# TG 18:3_40:4

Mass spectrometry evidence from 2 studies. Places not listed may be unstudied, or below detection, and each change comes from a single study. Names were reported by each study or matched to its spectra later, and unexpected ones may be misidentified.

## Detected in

- liver (Mus musculus) — 1 study
- liver tumor (Mus musculus) — 1 study

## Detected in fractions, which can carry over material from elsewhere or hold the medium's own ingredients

- SH-SY5Y cells, endolysosomes (Homo sapiens) — 1 study

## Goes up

- high fat diet vs control diet, both PBS injected — liver of adult male C57BL/6N mice — 5.3× (n=4)